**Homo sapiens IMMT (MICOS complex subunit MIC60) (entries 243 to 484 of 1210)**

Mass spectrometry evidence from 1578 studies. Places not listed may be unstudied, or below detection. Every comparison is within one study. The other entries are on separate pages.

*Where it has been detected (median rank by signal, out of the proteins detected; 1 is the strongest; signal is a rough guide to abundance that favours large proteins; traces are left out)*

colorectal cancer organoids | #270 of 4600 (4 studies, 98 to 490)
tumor pericytes | #300 of 5600 (1 study)
germinal vesicle oocytes | #310 of 6000 (1 study)
QH cells | #240 of 3500 (1 study)
enteroids | #320 of 6300 (1 study)
Purkinje cells | #230 of 3400 (1 study)
KG-1a cells | #310 of 6000 (1 study)
A549-ACE2 cells (Homo sapiens with Severe acute respiratory syndrome coronavirus 2) | #300 of 5700 (3 studies, 54 to 360)
H1975 cells | #220 of 3000 (1 study)
PSN1 cells | #380 of 8900 (1 study)
A549-ACE2 cells | #310 of 5700 (3 studies, 45 to 350)
ERα-CALUX cells | #280 of 4700 (1 study)
1411H cells | #190 of 2100 (1 study)
cardiac organoids | #300 of 5200 (2 studies, 180 to 410)
SET-2 cells | #320 of 5900 (1 study)
U251 cells | #300 of 5400 (3 studies, 300 to 670)
LNCaP-abl cells | #180 of 1900 (1 study)
glioblastoma stem cells | #220 of 2900 (2 studies, 88 to 360)
AML blasts | #320 of 5800 (2 studies, 280 to 340)
transplanted colon organoids | #290 of 4700 (1 study)
hepatic stellate cells | #340 of 6400 (1 study)
A375R cells | #320 of 5600 (1 study)
heart | #200 of 2400 (6 studies, 100 to 260)
2-cell embryo | #330 of 6100 (1 study)
RD cells | #380 of 7700 (2 studies, 96 to 660)
LS174T cells | #300 of 4700 (2 studies, 210 to 390)
WaGa cells (Homo sapiens with Merkel cell polyomavirus) | #280 of 4200 (1 study)
143B cells | #290 of 4500 (1 study)
1BR3-hTERT cells | #370 of 7400 (1 study)
right ventricle myocardium | #220 of 2600 (1 study)
HMy2.C1R cells | #390 of 7700 (1 study)
AsPC-1 cells | #280 of 4000 (3 studies, 210 to 1300)
type 2 skeletal muscle fibers | #190 of 1900 (1 study)
iPSC-derived endothelial cells | #360 of 6700 (1 study)
hTERT RPE-1 cells | #380 of 7100 (3 studies, 230 to 1200)
differentiated neurons | #250 of 3200 (1 study)
ovarian tumor | #380 of 7300 (3 studies, 300 to 660)
AMO-1 cells | #280 of 3900 (2 studies, 120 to 440)
A673 cells | #340 of 5900 (2 studies, 110 to 570)
SW1990 cells | #370 of 7000 (1 study)
SCC13 cells | #300 of 4400 (1 study)
SH-SY5Y cells | #380 of 7100 (15 studies, middle half 260 to 540)
HFFF2 cells | #370 of 6700 (1 study)
skeletal muscle | #210 of 2100 (17 studies, middle half 180 to 290)
SCaBER cells | #330 of 5400 (1 study)
fibroblasts | #350 of 5700 (6 studies, 240 to 1100)
colon goblet cells | #380 of 6800 (1 study)
peripheral blood leukocytes | #290 of 4100 (1 study)
HFF-1 cells (Homo sapiens with Human betaherpesvirus 5) | #330 of 5100 (1 study)
PNT1A cells | #340 of 5300 (1 study)
Panc 10.05 cells | #340 of 5500 (1 study)
nasal epithelium ALI culture (Homo sapiens with Severe acute respiratory syndrome coronavirus 2) | #310 of 4300 (1 study)
Huh7 cells | #380 of 6500 (14 studies, middle half 200 to 540)
endothelial cells | #240 of 2700 (2 studies, 140 to 340)
cholangiocytes | #410 of 7500 (1 study)
CD8+ CAR-T cells | #380 of 6400 (1 study)
bone marrow plasma cells | #330 of 4900 (2 studies, 220 to 450)
HL-60 cells | #320 of 4600 (6 studies, 58 to 3200)
SKOV3-IP1 cells | #380 of 6300 (1 study)
SUM159PT cells | #360 of 5600 (6 studies, 160 to 2800)
H441 cells | #420 of 7600 (3 studies, 410 to 440)
bone marrow leukemic blasts | #220 of 2200 (1 study)
pancreatic tumor epithelium | #270 of 3200 (1 study)
liver metastasis | #400 of 7000 (1 study)
A549 cells (Homo sapiens with Influenza B virus) | #350 of 5300 (1 study)
DKFZ-BT40 cells | #360 of 5600 (1 study)
pheochromocytoma cells | #290 of 3600 (1 study)
A549-ACE2 cells (Homo sapiens with Severe acute respiratory syndrome-related coronavirus) | #360 of 5700 (1 study)
SW48 cells | #280 of 3400 (1 study)
PeTa cells | #290 of 3700 (1 study)
NCI-H1568 cells | #410 of 7200 (1 study)
LGG275 astrocytoma cells | #360 of 5300 (1 study)
colon mucosa | #300 of 3700 (4 studies, 240 to 740)
nasal epithelium ALI culture | #320 of 4300 (1 study)
SUIT-2.028 cells | #200 of 1700 (1 study)
A-498 cells | #360 of 5300 (2 studies, 170 to 550)
dermal lymphatic endothelial cells | #340 of 4600 (1 study)
ileum | #300 of 3500 (1 study)
intestinal epithelial cell monolayers | #370 of 5500 (1 study)
Patu-T cells | #260 of 2800 (1 study)
SW1463 cells | #470 of 8600 (1 study)
chronic lymphocytic leukemia cells | #310 of 3800 (3 studies, 210 to 420)
A375 cells | #380 of 5600 (14 studies, middle half 280 to 630)
bronchial epithelial cells (Homo sapiens with Severe acute respiratory syndrome-related coronavirus) | #370 of 5400 (1 study)
NB1 cells | #460 of 8300 (2 studies, 94 to 830)
type 1 skeletal muscle fibers | #220 of 1900 (1 study)
T-REx-293 cells | #430 of 7100 (2 studies, 410 to 450)
imBMEP-A cells | #300 of 3500 (1 study)
neural stem cells | #470 of 8400 (2 studies, 430 to 510)
OV231 cells | #440 of 7200 (1 study)
PEO1 cells | #410 of 6300 (1 study)
CD4+ T cells | #370 of 5200 (4 studies, 190 to 540)
H460 cells | #360 of 4800 (2 studies, 190 to 520)
PEER cells | #300 of 3400 (1 study)
COR-L24 cells | #480 of 8500 (1 study)
glioblastoma | #300 of 3400 (8 studies, middle half 190 to 430)
pluripotent stem cell-derived neurons | #330 of 4100 (1 study)
embryonic stem cells | #440 of 7100 (6 studies, 210 to 670)
trophectoderm-like cells | #490 of 8600 (1 study)
LM3 cells | #380 of 5300 (1 study)
honeycomb cyst airway | #310 of 3500 (1 study)
MEG-01 cells | #450 of 7300 (2 studies, 300 to 590)
pancreatic β-like cell spheroids | #260 of 2400 (1 study)
HCT116 cells | #380 of 5100 (34 studies, middle half 270 to 500)
SK-MEL-2 cells | #430 of 6600 (1 study)
SW620 cells | #370 of 5000 (6 studies, 150 to 520)
iPSC-derived microglia | #370 of 4800 (4 studies, 250 to 670)
neuroepithelial stem cells | #300 of 3200 (1 study)
induced pluripotent stem cells | #440 of 7000 (20 studies, middle half 380 to 530)
SEM cells | #480 of 8100 (1 study)
placental villi | #300 of 3200 (1 study)
VL-17A cells | #420 of 6100 (1 study)
induced regulatory T cells | #320 of 3500 (1 study)
EBC-1 cells | #380 of 5000 (2 studies, 290 to 470)
A1847 cells | #360 of 4400 (1 study)
liver sinusoidal endothelial cells | #440 of 6800 (1 study)
NT2-D1 cells | #370 of 4800 (1 study)
CD4+ CAR-T cells | #380 of 5100 (1 study)
dermal microvascular endothelial cells | #440 of 6700 (2 studies, 140 to 740)
H4 neuroglioma cells | #320 of 3500 (1 study)
OE19 cells | #310 of 3200 (1 study)
Burkitt lymphoma tumor | #380 of 4900 (1 study)
T-ALL cells | #380 of 4800 (2 studies, 180 to 570)
iPSC-derived neural stem cells (Homo sapiens with Zika virus) | #210 of 1500 (1 study)
brain organoids (Homo sapiens with Oropouche virus) | #390 of 5200 (1 study)
BPH1 cells | #220 of 1600 (1 study)
BT-20 cells | #420 of 6000 (2 studies, 110 to 740)
placental villi (Homo sapiens with Zika virus) | #310 of 3200 (1 study)
CD34+ bone marrow cells | #350 of 4100 (1 study)
Ishikawa cells | #400 of 5400 (2 studies, 120 to 680)
Panc-1 cells | #410 of 5600 (8 studies, middle half 330 to 490)
macrophages | #330 of 3600 (2 studies, 270 to 390)
NCI-H23 cells | #410 of 5400 (2 studies, 140 to 670)
colon submucosa/wall | #300 of 3000 (1 study)
bronchial epithelial cells (Homo sapiens with Severe acute respiratory syndrome coronavirus 2) | #410 of 5400 (1 study)
C1R cells | #260 of 2200 (1 study)
prostate cancer cells | #380 of 4500 (4 studies, 170 to 630)
WI-38 cells | #280 of 2500 (1 study)
SiHa cells (Homo sapiens with Human papillomavirus type 16) | #350 of 3900 (1 study)
nasal mucosa | #280 of 2400 (2 studies, 150 to 400)
memory T cells | #420 of 5500 (1 study)
trophectoderm stem cells | #310 of 3000 (1 study)
KM12C cells | #470 of 6800 (1 study)
iPS cells | #330 of 3400 (5 studies, 190 to 1100)
WM-266-4 cells | #280 of 2500 (1 study)
iPSC-derived macrophages | #380 of 4500 (4 studies, 190 to 440)
bone marrow mesenchymal stromal cells | #400 of 4800 (2 studies, 310 to 490)
U-87 MG cells | #410 of 5200 (4 studies, 260 to 2100)
MRC-5 cells | #390 of 4700 (2 studies, 250 to 540)
NCI-H1975 cells | #430 of 5500 (2 studies, 320 to 540)
K029A cells | #470 of 6600 (1 study)
cancer-associated fibroblasts | #470 of 6700 (2 studies, 240 to 700)
MIA PaCa-2 cells | #410 of 5100 (13 studies, middle half 290 to 510)
limbal epithelial stem cells | #370 of 4100 (1 study)
colon cancer cells | #450 of 6100 (1 study)
bone marrow reticulocytes | #240 of 1700 (1 study)
visceral adipose tissue | #280 of 2400 (2 studies, 240 to 320)
exocrine pancreas parenchyma | #290 of 2500 (1 study)
blastocyst | #440 of 5800 (1 study)
lung fibroblasts on scaffold | #120 of 390 (1 study)
HPNE cells | #410 of 4900 (1 study)
iPSC-derived neural stem cells (Homo sapiens with Dengue virus) | #220 of 1500 (1 study)
JeKo-1 cells | #430 of 5500 (1 study)
cardiac microtissue | #340 of 3300 (1 study)
neural stem cell spheroids | #300 of 2600 (1 study)
iPSC-derived astrocytes | #480 of 6800 (4 studies, 100 to 2600)
AC16 cells | #470 of 6500 (2 studies, 380 to 570)
iPSC-derived cardiomyocytes | #400 of 4600 (8 studies, middle half 150 to 540)
cerebral organoids | #430 of 5400 (9 studies, middle half 330 to 530)
paraganglioma | #340 of 3500 (1 study)
pancreatic tumor | #420 of 5100 (4 studies, 360 to 700)
SK-OV-3 cells | #370 of 3900 (5 studies, 270 to 1100)
bronchial epithelial cells | #360 of 3700 (3 studies, 300 to 400)
monocytes (Homo sapiens with Zika virus) | #320 of 2800 (1 study)
iPSC-derived skeletal muscle cells | #200 of 1200 (1 study)
colon | #390 of 4300 (9 studies, middle half 270 to 460)
meibomian gland carcinoma cells | #360 of 3800 (1 study)
BLM cells | #520 of 7700 (1 study)
pancreatic cancer cells | #470 of 6300 (3 studies, 75 to 740)
HEK293T cells (Homo sapiens with Severe acute respiratory syndrome coronavirus 2) | #430 of 5200 (1 study)
colorectal adenoma | #430 of 5200 (2 studies, 330 to 530)
pancreatic stellate cells | #390 of 4200 (1 study)
hippocampal graft (Homo sapiens with Mus musculus) | #520 of 7600 (1 study)
THP-1 cells | #400 of 4400 (19 studies, middle half 300 to 560)
LX-2 cells | #520 of 7300 (2 studies, 360 to 670)
iPSC-derived neural stem cells | #230 of 1500 (1 study)
Caco-2 cells | #410 of 4500 (7 studies, 220 to 750)
colon organoids | #350 of 3300 (3 studies, 170 to 1200)
N/TERT keratinocytes | #420 of 4700 (1 study)
HBEC3-KT cells | #420 of 4600 (1 study)
amniotic fluid cells | #320 of 2700 (1 study)
iPSC-derived neurons | #500 of 6800 (6 studies, 340 to 750)
MDA-MB-231 cells | #400 of 4100 (40 studies, middle half 240 to 690)
MM.1S cells | #460 of 5600 (8 studies, middle half 200 to 610)
SGBS preadipocytes | #310 of 2600 (1 study)
Tig120 fibroblasts | #360 of 3500 (1 study)
THP-1 macrophages | #390 of 4000 (10 studies, middle half 380 to 420)
gingival epithelial cells | #210 of 1100 (1 study)
lentoid bodies | #580 of 8700 (1 study)
stem cell-derived islets | #420 of 4700 (1 study)
thyroid gland | #390 of 4000 (3 studies, 250 to 590)
DLD-1 cells | #380 of 3800 (9 studies, middle half 300 to 650)
HSB-2 cells | #360 of 3300 (1 study)
H1299 cells | #530 of 7300 (3 studies, 370 to 650)
NCI-H838 cells | #350 of 3100 (1 study)
neurons | #470 of 5800 (1 study)
breast tumor | #380 of 3700 (8 studies, middle half 320 to 430)
retina | #400 of 4100 (2 studies, 170 to 630)
mesenchymal stem cells | #430 of 4800 (4 studies, 410 to 490)
brainstem organoids | #340 of 3000 (1 study)
K562 cells | #480 of 5800 (23 studies, middle half 320 to 740)
THP-1 cells (Homo sapiens with Mycobacterium marinum) | #350 of 3100 (1 study)
AML cells | #480 of 5800 (4 studies, 180 to 2400)
parietal cortex | #380 of 3700 (1 study)
CD8+ T cell clones | #340 of 2800 (1 study)
SK-N-BE(2) cells | #520 of 6600 (2 studies, 250 to 790)
MelJuSo cells | #450 of 5000 (2 studies, 190 to 720)
HEK293 cells | #490 of 5700 (50 studies, middle half 380 to 700)
CD4+CCR6+ T cells | #450 of 5000 (1 study)
HFFF-TERT fibroblasts (Homo sapiens with human cytomegalovirus) | #490 of 5800 (1 study)
KARPAS-45 cells | #370 of 3400 (1 study)
OSU-CLL cells | #190 of 840 (1 study)
LOUCY cells | #390 of 3600 (1 study)
HepaRG cells | #300 of 2200 (3 studies, 200 to 440)
HSC-6 cells | #370 of 3200 (1 study)
OVCAR-3 cells | #560 of 7300 (3 studies, 280 to 890)
LUHMES cells | #450 of 4700 (2 studies, 290 to 600)
substantia nigra | #370 of 3200 (4 studies, 100 to 540)
OCI cells | #350 of 2900 (1 study)
ALL-SIL cells | #380 of 3300 (1 study)
22Rv1 cells | #460 of 5000 (8 studies, middle half 310 to 620)
induced hepatocytes | #500 of 5900 (1 study)
Merkel cell carcinoma xenograft tumor (Homo sapiens with Mus musculus) | #680 of 11000 (1 study)
adrenal medulla | #330 of 2400 (1 study)
ARPE-19 cells | #540 of 6600 (2 studies, 200 to 870)
coronary artery smooth muscle cells | #400 of 3600 (2 studies)
Huh1 cells | #510 of 5900 (2 studies, 260 to 760)
HPB-ALL cells | #380 of 3200 (1 study)
cerebellum | #410 of 3700 (5 studies, 120 to 530)
lung tumor | #460 of 4700 (5 studies, 240 to 690)
OMM2.5 cells | #390 of 3400 (1 study)
BT40 cells | #460 of 4600 (1 study)